== Proteome of human SF188 glioblastoma cells under DMSO vehicle [1-345 of 2761] ==

SF188 is a paediatric glioblastoma cell line that carries an amplified MYC oncogene. These cells were given only the DMSO vehicle for 6 hours as the untreated comparison for LC-1-40, a PROTAC degrader that recruits the cereblon E3 ligase to destroy NUDT1. NUDT1 is the enzyme that removes oxidized nucleotides from the nucleotide pool. Cells were lysed in a detergent and low-urea buffer, and the extract was cleared by centrifugation before digestion and tandem mass tag labelling.

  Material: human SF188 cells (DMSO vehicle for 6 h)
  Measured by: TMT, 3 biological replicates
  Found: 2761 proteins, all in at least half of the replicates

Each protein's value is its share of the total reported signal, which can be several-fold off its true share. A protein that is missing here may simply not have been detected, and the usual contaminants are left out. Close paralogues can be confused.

1. VIM Vimentin: 11000 ppm
2. FLNA Filamin-A: 8500 ppm
3. MYH9 Myosin-9: 7600 ppm
4. AHNAK Neuroblast differentiation-associated protein AHNAK: 7300 ppm
5. PLEC Plectin: 7300 ppm
6. PRKDC DNA-dependent protein kinase catalytic subunit: 7100 ppm
7. HSPD1 60 kDa heat shock protein, mitochondrial: 6700 ppm
8. HSP90B1 Endoplasmin: 5700 ppm
9. HNRNPM Heterogeneous nuclear ribonucleoprotein M: 5100 ppm
10. HSPA5 Endoplasmic reticulum chaperone BiP: 5000 ppm
11. PKM Pyruvate kinase PKM: 4800 ppm
12. LMNA Prelamin-A/C: 4800 ppm
13. HSP90AB1 Heat shock protein HSP 90-beta: 4600 ppm
14. NCL Nucleolin: 4500 ppm
15. LRPPRC Leucine-rich PPR motif-containing protein, mitochondrial: 4500 ppm
16. EEF2 Elongation factor 2: 4100 ppm
17. HNRNPA2B1 Heterogeneous nuclear ribonucleoproteins A2/B1: 4000 ppm
18. HSPA9 Stress-70 protein, mitochondrial: 3900 ppm
19. HSPA8 Heat shock cognate 71 kDa protein: 3800 ppm
20. NES Nestin: 3800 ppm
21. P4HB Protein disulfide-isomerase: 3700 ppm
22. DHX9 ATP-dependent RNA helicase A: 3600 ppm
23. HNRNPU Heterogeneous nuclear ribonucleoprotein U: 3600 ppm
24. SLC25A5 ADP/ATP translocase 2: 3600 ppm
25. PDIA3 Protein disulfide-isomerase A3: 3400 ppm
26. ANXA2 Annexin A2: 3300 ppm
27. CLTC Clathrin heavy chain 1: 3300 ppm
28. DDX5 Probable ATP-dependent RNA helicase DDX5: 3300 ppm
29. PDIA4 Protein disulfide-isomerase A4: 3200 ppm
30. NPM1 Nucleophosmin: 3200 ppm
31. CALR Calreticulin: 3100 ppm
32. PPIB Peptidyl-prolyl cis-trans isomerase B: 3000 ppm
33. ACTB Actin, cytoplasmic 1: 2900 ppm, detected in 2 of 3
34. FASN Fatty acid synthase: 2800 ppm
35. DYNC1H1 Cytoplasmic dynein 1 heavy chain 1: 2800 ppm
36. TPR Nucleoprotein TPR: 2800 ppm
37. SPTAN1 Spectrin alpha chain, non-erythrocytic 1: 2700 ppm
38. CANX Calnexin: 2700 ppm
39. TOP2A DNA topoisomerase 2-alpha: 2600 ppm
40. MSN Moesin: 2600 ppm
41. DDX21 Nucleolar RNA helicase 2: 2600 ppm
42. ACTN4 Alpha-actinin-4: 2600 ppm
43. HSP90AA1 Heat shock protein HSP 90-alpha: 2600 ppm
44. ENO1 Alpha-enolase: 2500 ppm
45. EEF1A1 Elongation factor 1-alpha 1: 2500 ppm
46. LMNB1 Lamin-B1: 2500 ppm
47. SPTBN1 Spectrin beta chain, non-erythrocytic 1: 2500 ppm
48. HSPA1B Heat shock 70 kDa protein 1B: 2400 ppm
49. TOP1 DNA topoisomerase 1: 2400 ppm
50. ILF3 Interleukin enhancer-binding factor 3: 2400 ppm
51. PRPF8 Pre-mRNA-processing-splicing factor 8: 2400 ppm
52. LAMB1 Laminin subunit beta-1: 2300 ppm
53. SNRNP200 U5 small nuclear ribonucleoprotein 200 kDa helicase: 2300 ppm
54. PABPC1 Polyadenylate-binding protein 1: 2300 ppm
55. SFPQ Splicing factor, proline- and glutamine-rich: 2200 ppm
56. TUFM Elongation factor Tu, mitochondrial: 2200 ppm
57. HSPE1 10 kDa heat shock protein, mitochondrial: 2100 ppm
58. HNRNPR Heterogeneous nuclear ribonucleoprotein R: 2100 ppm
59. MDH2 Malate dehydrogenase, mitochondrial: 2100 ppm
60. PHB2 Prohibitin-2: 2100 ppm
61. XRCC6 X-ray repair cross-complementing protein 6: 2100 ppm
62. XRCC5 X-ray repair cross-complementing protein 5: 2100 ppm
63. HADHA Trifunctional enzyme subunit alpha, mitochondrial: 2100 ppm
64. HNRNPK Heterogeneous nuclear ribonucleoprotein K: 2100 ppm
65. ATP2A2 Sarcoplasmic/endoplasmic reticulum calcium ATPase 2: 2000 ppm
66. TPM4 Tropomyosin alpha-4 chain: 2000 ppm
67. ALDOA Fructose-bisphosphate aldolase A: 2000 ppm
68. VDAC1 Non-selective voltage-gated ion channel VDAC1: 2000 ppm
69. VCP Transitional endoplasmic reticulum ATPase: 2000 ppm
70. HNRNPC Heterogeneous nuclear ribonucleoproteins C1/C2: 2000 ppm
71. G6PD Glucose-6-phosphate 1-dehydrogenase: 2000 ppm
72. FLNB Filamin-B: 2000 ppm
73. GOT2 Aspartate aminotransferase, mitochondrial: 2000 ppm
74. UBA1 Ubiquitin-like modifier-activating enzyme 1: 2000 ppm
75. COL6A3 Collagen alpha-3(VI) chain: 2000 ppm
76. GANAB Neutral alpha-glucosidase AB: 2000 ppm
77. TSFM Elongation factor Ts, mitochondrial: 2000 ppm
78. ATP5F1A ATP synthase F(1) complex subunit alpha, mitochondrial: 2000 ppm
79. RACK1 Small ribosomal subunit protein RACK1: 1900 ppm
80. IGF2R Cation-independent mannose-6-phosphate receptor: 1900 ppm
81. GAPDH Glyceraldehyde-3-phosphate dehydrogenase: 1900 ppm
82. RANBP2 E3 SUMO-protein ligase RanBP2: 1900 ppm
83. ATP1A1 Sodium/potassium-transporting ATPase subunit alpha-1: 1900 ppm
84. PARP1 Poly [ADP-ribose] polymerase 1: 1900 ppm
85. ATP5F1B ATP synthase F(1) complex subunit beta, mitochondrial: 1900 ppm
86. ACLY ATP-citrate synthase: 1900 ppm
87. LDHA L-lactate dehydrogenase A chain: 1800 ppm
88. PRDX1 Peroxiredoxin-1: 1800 ppm
89. HYOU1 Hypoxia up-regulated protein 1: 1800 ppm
90. SLC25A3 Solute carrier family 25 member 3: 1800 ppm
91. TFRC Transferrin receptor protein 1: 1800 ppm
92. CCT4 T-complex protein 1 subunit delta: 1800 ppm
93. PGK1 Phosphoglycerate kinase 1: 1800 ppm
94. STIP1 Stress-induced-phosphoprotein 1: 1800 ppm
95. PHB1 Prohibitin 1: 1700 ppm
96. ANXA1 Annexin A1: 1700 ppm
97. MATR3 Matrin-3: 1700 ppm
98. NONO Non-POU domain-containing octamer-binding protein: 1700 ppm
99. LRRC59 Leucine-rich repeat-containing protein 59: 1700 ppm
100. RPN1 Dolichyl-diphosphooligosaccharide--protein glycosyltransferase subunit 1: 1700 ppm
101. HNRNPL Heterogeneous nuclear ribonucleoprotein L: 1700 ppm
102. SERPINH1 Serpin H1: 1700 ppm
103. CKAP4 Cytoskeleton-associated protein 4: 1700 ppm
104. SF3B1 Splicing factor 3B subunit 1: 1700 ppm
105. CCT7 T-complex protein 1 subunit eta: 1700 ppm
106. HSPA4 Heat shock 70 kDa protein 4: 1600 ppm
107. GTF2I General transcription factor II-I: 1600 ppm
108. ITGB1 Integrin beta-1: 1600 ppm
109. LAMC1 Laminin subunit gamma-1: 1600 ppm
110. LDHB L-lactate dehydrogenase B chain: 1600 ppm
111. MYOF Myoferlin: 1600 ppm
112. CCT6A T-complex protein 1 subunit zeta: 1600 ppm
113. PPIA Peptidyl-prolyl cis-trans isomerase A: 1600 ppm
114. EPRS1 Bifunctional glutamate/proline--tRNA ligase: 1600 ppm
115. TRAP1 Heat shock protein 75 kDa, mitochondrial: 1600 ppm
116. CCT3 T-complex protein 1 subunit gamma: 1600 ppm
117. NNT NAD(P) transhydrogenase, mitochondrial: 1600 ppm
118. CFL1 Cofilin-1: 1600 ppm
119. CCT5 T-complex protein 1 subunit epsilon: 1600 ppm
120. KTN1 Kinectin: 1600 ppm
121. IMMT MICOS complex subunit MIC60: 1500 ppm
122. LONP1 Lon protease homolog, mitochondrial: 1500 ppm
123. LMNB2 Lamin-B2: 1500 ppm
124. SF3B3 Splicing factor 3B subunit 3: 1500 ppm
125. SLC3A2 Amino acid transporter heavy chain SLC3A2: 1500 ppm
126. CHD4 Chromodomain-helicase-DNA-binding protein 4: 1500 ppm
127. SND1 Staphylococcal nuclease domain-containing protein 1: 1500 ppm
128. TPI1 Triosephosphate isomerase: 1500 ppm
129. SHMT2 Serine hydroxymethyltransferase, mitochondrial: 1500 ppm
130. CCT2 T-complex protein 1 subunit beta: 1500 ppm
131. VCL Vinculin: 1400 ppm
132. PTBP1 Polypyrimidine tract-binding protein 1: 1400 ppm
133. PFKP ATP-dependent 6-phosphofructokinase, platelet type: 1400 ppm
134. YWHAE 14-3-3 protein epsilon: 1400 ppm
135. CCT8 T-complex protein 1 subunit theta: 1400 ppm
136. ALDH18A1 Delta-1-pyrroline-5-carboxylate synthase: 1400 ppm
137. HNRNPDL Heterogeneous nuclear ribonucleoprotein D-like: 1400 ppm
138. RBMX RNA-binding motif protein, X chromosome: 1400 ppm
139. CS Citrate synthase, mitochondrial: 1400 ppm
140. NUMA1 Nuclear mitotic apparatus protein 1: 1400 ppm
141. EEF1G Elongation factor 1-gamma: 1400 ppm
142. DHX15 ATP-dependent RNA helicase DHX15: 1400 ppm
143. ADAR Double-stranded RNA-specific adenosine deaminase: 1400 ppm
144. GLUD1 Glutamate dehydrogenase 1, mitochondrial: 1400 ppm
145. NAT10 RNA cytidine acetyltransferase: 1400 ppm
146. SMARCA5 SWI/SNF-related matrix-associated actin-dependent regulator of chromatin subfamily A member 5: 1400 ppm
147. RAB7A Ras-related protein Rab-7a: 1400 ppm
148. DDX39A ATP-dependent RNA helicase DDX39A: 1400 ppm
149. MYBBP1A Myb-binding protein 1A: 1400 ppm
150. AHCY Adenosylhomocysteinase: 1400 ppm
151. PLOD3 Multifunctional procollagen lysine hydroxylase and glycosyltransferase LH3: 1400 ppm
152. DDB1 DNA damage-binding protein 1: 1300 ppm
153. PRKCSH Glucosidase 2 subunit beta: 1300 ppm
154. TRIM28 Transcription intermediary factor 1-beta: 1300 ppm
155. HNRNPA1 Heterogeneous nuclear ribonucleoprotein A1: 1300 ppm
156. ACTN1 Alpha-actinin-1: 1300 ppm
157. PITRM1 Presequence protease, mitochondrial: 1300 ppm
158. TCP1 T-complex protein 1 subunit alpha: 1300 ppm
159. HNRNPAB Heterogeneous nuclear ribonucleoprotein A/B: 1300 ppm
160. CALU Calumenin: 1300 ppm
161. SAFB Scaffold attachment factor B1: 1300 ppm
162. TKT Transketolase: 1300 ppm
163. ETFB Electron transfer flavoprotein subunit beta: 1300 ppm
164. TAGLN2 Transgelin-2: 1300 ppm
165. KPNB1 Importin subunit beta-1: 1300 ppm
166. GDI2 Rab GDP dissociation inhibitor beta: 1200 ppm
167. FKBP10 Peptidyl-prolyl cis-trans isomerase FKBP10: 1200 ppm
168. HK1 Hexokinase-1: 1200 ppm
169. ATAD3A ATPase family AAA domain-containing protein 3A: 1200 ppm
170. IARS2 Isoleucine--tRNA ligase, mitochondrial: 1200 ppm
171. NOLC1 Nucleolar and coiled-body phosphoprotein 1: 1200 ppm
172. TCOF1 Treacle protein: 1200 ppm
173. BCAP31 B-cell receptor-associated protein 31: 1200 ppm
174. LETM1 Mitochondrial proton/calcium exchanger protein: 1200 ppm
175. MTA2 Metastasis-associated protein MTA2: 1200 ppm
176. PCNA Proliferating cell nuclear antigen: 1200 ppm
177. PYGB Glycogen phosphorylase, brain form: 1200 ppm
178. TUBB Tubulin beta chain: 1200 ppm
179. DDOST Dolichyl-diphosphooligosaccharide--protein glycosyltransferase 48 kDa subunit: 1200 ppm
180. SUPT16H FACT complex subunit SPT16: 1200 ppm
181. SF3B2 Splicing factor 3B subunit 2: 1200 ppm
182. HADHB Trifunctional enzyme subunit beta, mitochondrial: 1200 ppm
183. MKI67 Proliferation marker protein Ki-67: 1200 ppm
184. NME2 Nucleoside diphosphate kinase B: 1100 ppm
185. IQGAP1 Ras GTPase-activating-like protein IQGAP1: 1100 ppm
186. PLS3 Plastin-3: 1100 ppm
187. PSAP Prosaposin: 1100 ppm
188. FUBP1 Far upstream element-binding protein 1: 1100 ppm
189. LARS1 Leucine--tRNA ligase, cytoplasmic: 1100 ppm
190. VDAC2 Non-selective voltage-gated ion channel VDAC2: 1100 ppm
191. DPYSL3 Dihydropyrimidinase-related protein 3: 1100 ppm
192. HSPH1 Heat shock protein 105 kDa: 1100 ppm
193. WDR1 WD repeat-containing protein 1: 1100 ppm
194. PLOD1 Procollagen-lysine,2-oxoglutarate 5-dioxygenase 1: 1100 ppm
195. AP2B1 AP-2 complex subunit beta: 1100 ppm
196. PA2G4 Proliferation-associated protein 2G4: 1100 ppm
197. SSB Lupus La protein: 1100 ppm
198. EFTUD2 116 kDa U5 small nuclear ribonucleoprotein component: 1100 ppm
199. HSPB1 Heat shock protein beta-1: 1100 ppm
200. PRDX6 Peroxiredoxin-6: 1100 ppm
201. APMAP Adipocyte plasma membrane-associated protein: 1100 ppm
202. FLNC Filamin-C: 1100 ppm
203. NUP93 Nuclear pore complex protein Nup93: 1100 ppm
204. GTPBP4 GTP-binding protein 4: 1100 ppm
205. RRP12 RRP12-like protein: 1000 ppm
206. YWHAQ 14-3-3 protein theta: 1000 ppm
207. KMT2A Histone-lysine N-methyltransferase 2A: 1000 ppm
208. TPM3 Tropomyosin alpha-3 chain: 1000 ppm
209. NOMO1 BOS complex subunit NOMO1: 1000 ppm
210. TOMM70 Mitochondrial import receptor subunit TOM70: 1000 ppm
211. TXNDC5 Thioredoxin domain-containing protein 5: 1000 ppm
212. NOP56 Nucleolar protein 56: 1000 ppm
213. SYNCRIP Heterogeneous nuclear ribonucleoprotein Q: 1000 ppm
214. KARS1 Lysine--tRNA ligase: 1000 ppm
215. CTNNA1 Catenin alpha-1: 1000 ppm
216. RBM14 RNA-binding protein 14: 1000 ppm
217. HNRNPUL2 Heterogeneous nuclear ribonucleoprotein U-like protein 2: 1000 ppm
218. ITGA2 Integrin alpha-2: 1000 ppm
219. HEATR1 HEAT repeat-containing protein 1: 1000 ppm
220. ETFA Electron transfer flavoprotein subunit alpha, mitochondrial: 990 ppm
221. DDX17 Probable ATP-dependent RNA helicase DDX17: 990 ppm
222. POR NADPH--cytochrome P450 reductase: 990 ppm
223. MYL6 Myosin light polypeptide 6: 990 ppm
224. PDHA1 Pyruvate dehydrogenase E1 component subunit alpha, somatic form, mitochondrial: 980 ppm
225. FH Fumarate hydratase, mitochondrial: 980 ppm
226. ACO2 Aconitate hydratase, mitochondrial: 970 ppm
227. MYL12B Myosin regulatory light chain 12B: 970 ppm
228. NOP58 Nucleolar protein 58: 970 ppm
229. YWHAZ 14-3-3 protein zeta/delta: 970 ppm
230. CCAR2 Cell cycle and apoptosis regulator protein 2: 970 ppm
231. DDX3X ATP-dependent RNA helicase DDX3X: 970 ppm
232. IDH2 Isocitrate dehydrogenase [NADP], mitochondrial: 970 ppm
233. TXNRD1 Thioredoxin reductase 1, cytoplasmic: 960 ppm
234. HNRNPA3 Heterogeneous nuclear ribonucleoprotein A3: 960 ppm
235. NUP98 Nuclear pore complex protein Nup98-Nup96: 950 ppm
236. SCP2 Sterol carrier protein 2: 950 ppm
237. SDHA Succinate dehydrogenase [ubiquinone] flavoprotein subunit, mitochondrial: 940 ppm
238. GPI Glucose-6-phosphate isomerase: 930 ppm
239. ACSL4 Long-chain-fatty-acid--CoA ligase 4: 930 ppm
240. RBBP4 Histone-binding protein RBBP4: 930 ppm
241. PRMT1 Protein arginine N-methyltransferase 1: 930 ppm
242. CSE1L Exportin-2: 930 ppm
243. RAN GTP-binding nuclear protein Ran: 920 ppm
244. RUVBL1 RuvB-like 1: 920 ppm
245. ILF2 Interleukin enhancer-binding factor 2: 910 ppm
246. PDIA6 Protein disulfide-isomerase A6: 910 ppm
247. CYCS Cytochrome c: 910 ppm
248. RAP1B Ras-related protein Rap-1b: 900 ppm
249. SMC3 Structural maintenance of chromosomes protein 3: 900 ppm
250. PNPT1 Polyribonucleotide nucleotidyltransferase 1, mitochondrial: 900 ppm
251. UQCRC2 Cytochrome b-c1 complex subunit 2, mitochondrial: 900 ppm
252. PPP2R1A Serine/threonine-protein phosphatase 2A 65 kDa regulatory subunit A alpha isoform: 900 ppm
253. HMGB1 High mobility group protein B1: 890 ppm
254. AGPS Alkyldihydroxyacetonephosphate synthase, peroxisomal: 890 ppm
255. LGALS1 Galectin-1: 890 ppm
256. RHOA Transforming protein RhoA: 890 ppm
257. PGD 6-phosphogluconate dehydrogenase, decarboxylating: 890 ppm
258. NASP Nuclear autoantigenic sperm protein: 890 ppm
259. COLGALT1 Procollagen galactosyltransferase 1: 880 ppm
260. PSIP1 PC4 and SFRS1-interacting protein: 880 ppm
261. TALDO1 Transaldolase: 880 ppm
262. ACAA2 3-ketoacyl-CoA thiolase, mitochondrial: 880 ppm
263. OGDH 2-oxoglutarate dehydrogenase complex component E1: 880 ppm
264. PUF60 Poly(U)-binding-splicing factor PUF60: 880 ppm
265. FSCN1 Fascin: 880 ppm
266. AKR1B1 Aldo-keto reductase family 1 member B1: 880 ppm
267. RARS1 Arginine--tRNA ligase, cytoplasmic: 880 ppm
268. DDX46 Probable ATP-dependent RNA helicase DDX46: 880 ppm
269. PFN1 Profilin-1: 880 ppm
270. CTSD Cathepsin D: 880 ppm
271. SMARCA4 SWI/SNF-related matrix-associated actin-dependent regulator of chromatin subfamily A member 4: 870 ppm
272. SRSF1 Serine/arginine-rich splicing factor 1: 870 ppm
273. XRN2 5'-3' exoribonuclease 2: 870 ppm
274. PSMD3 26S proteasome non-ATPase regulatory subunit 3: 870 ppm
275. TOP2B DNA topoisomerase 2-beta: 870 ppm
276. CD44 CD44 antigen: 870 ppm
277. ACTR3 Actin-related protein 3: 870 ppm
278. PPP1CA Serine/threonine-protein phosphatase PP1-alpha catalytic subunit: 860 ppm
279. PSMD13 26S proteasome non-ATPase regulatory subunit 13: 860 ppm
280. RSL1D1 Ribosomal L1 domain-containing protein 1: 860 ppm
281. ANXA5 Annexin A5: 860 ppm
282. FTSJ3 pre-rRNA 2'-O-ribose RNA methyltransferase FTSJ3: 860 ppm
283. KHSRP Far upstream element-binding protein 2: 860 ppm
284. ACIN1 Apoptotic chromatin condensation inducer in the nucleus: 860 ppm
285. SERBP1 SERPINE1 mRNA-binding protein 1: 850 ppm
286. QARS1 Glutamine--tRNA ligase: 850 ppm
287. XPO1 Exportin-1: 850 ppm
288. FKBP4 Peptidyl-prolyl cis-trans isomerase FKBP4: 840 ppm
289. UGGT1 UDP-glucose:glycoprotein glucosyltransferase 1: 830 ppm
290. CALM3 Calmodulin-3: 830 ppm
291. AK2 Adenylate kinase 2, mitochondrial: 830 ppm
292. TLN1 Talin-1: 820 ppm
293. HNRNPD Heterogeneous nuclear ribonucleoprotein D0: 820 ppm
294. SMC1A Structural maintenance of chromosomes protein 1A: 820 ppm
295. LAP3 Cytosol aminopeptidase: 820 ppm
296. FBL rRNA 2'-O-methyltransferase fibrillarin: 810 ppm
297. MTHFD1 C-1-tetrahydrofolate synthase, cytoplasmic: 810 ppm
298. MTREX Exosome RNA helicase MTR4: 810 ppm
299. THRAP3 Thyroid hormone receptor-associated protein 3: 810 ppm
300. LBR Delta(14)-sterol reductase LBR: 810 ppm
301. CORO1C Coronin-1C: 810 ppm
302. PRPF40A Pre-mRNA-processing factor 40 homolog A: 800 ppm
303. SLC25A13 Electrogenic aspartate/glutamate antiporter SLC25A13, mitochondrial: 800 ppm
304. PRDX4 Peroxiredoxin-4: 800 ppm
305. RUVBL2 RuvB-like 2: 800 ppm
306. PRPF19 Pre-mRNA-processing factor 19: 800 ppm
307. VARS1 Valine--tRNA ligase: 800 ppm
308. ASPH Aspartyl/asparaginyl beta-hydroxylase: 790 ppm
309. IMPDH2 Inosine-5'-monophosphate dehydrogenase 2: 790 ppm
310. LMAN2 Vesicular integral-membrane protein VIP36: 790 ppm
311. USP7 Ubiquitin carboxyl-terminal hydrolase 7: 790 ppm
312. ATP5PD ATP synthase peripheral stalk subunit d, mitochondrial: 790 ppm
313. ESYT1 Extended synaptotagmin-1: 790 ppm
314. AIFM1 Apoptosis-inducing factor 1, mitochondrial: 790 ppm
315. GFM1 Elongation factor G, mitochondrial: 780 ppm
316. KHDRBS1 KH domain-containing, RNA-binding, signal transduction-associated protein 1: 780 ppm
317. TBRG4 FAST kinase domain-containing protein 4: 780 ppm
318. RPN2 Dolichyl-diphosphooligosaccharide--protein glycosyltransferase subunit 2: 780 ppm
319. MAP4 Microtubule-associated protein 4: 780 ppm
320. IFI16 Gamma-interferon-inducible protein 16: 780 ppm
321. PRPF6 Pre-mRNA-processing factor 6: 770 ppm
322. ACAT1 Acetyl-CoA acetyltransferase, mitochondrial: 770 ppm
323. DLD Dihydrolipoyl dehydrogenase, mitochondrial: 770 ppm
324. IDH3A Isocitrate dehydrogenase [NAD] subunit alpha, mitochondrial: 770 ppm
325. SNRPB Small nuclear ribonucleoprotein-associated proteins B and B': 770 ppm
326. HSD17B10 3-hydroxyacyl-CoA dehydrogenase type-2: 770 ppm
327. CAD Multifunctional protein CAD: 760 ppm
328. DARS2 Aspartate--tRNA ligase, mitochondrial: 760 ppm
329. PSMA7 Proteasome subunit alpha type-7: 760 ppm
330. GNL3 Guanine nucleotide-binding protein-like 3: 760 ppm
331. RALY RNA-binding protein Raly: 750 ppm
332. NUP205 Nuclear pore complex protein Nup205: 750 ppm
333. PDHB Pyruvate dehydrogenase E1 component subunit beta, mitochondrial: 750 ppm
334. PSMD2 26S proteasome non-ATPase regulatory subunit 2: 750 ppm
335. HSD17B4 Peroxisomal multifunctional enzyme type 2: 750 ppm
336. RANGAP1 Ran GTPase-activating protein 1: 750 ppm
337. PCBP1 Poly(rC)-binding protein 1: 750 ppm
338. HCFC1 Host cell factor 1: 740 ppm
339. EEF1B2 Elongation factor 1-beta: 740 ppm
340. GRPEL1 GrpE protein homolog 1, mitochondrial: 740 ppm
341. STT3A Dolichyl-diphosphooligosaccharide--protein glycosyltransferase subunit STT3A: 740 ppm
342. SEPTIN9 Septin-9: 740 ppm
343. LIMA1 LIM domain and actin-binding protein 1: 740 ppm
344. SF3A1 Splicing factor 3A subunit 1: 730 ppm
345. ITGAV Integrin alpha-V: 730 ppm

Vimentin and the neural progenitor filament nestin rank high, as expected for a glioma-derived line, alongside large cytoskeletal scaffolds such as filamin A, non-muscle myosin-9, AHNAK and plectin. Abundant chaperones from the cytosol, the endoplasmic reticulum and the mitochondria are also prominent. Values are each protein's share of the total measured signal, not absolute amounts. The sample is the supernatant of a cleared lysate, so chromatin-bound and insoluble proteins may be under-represented.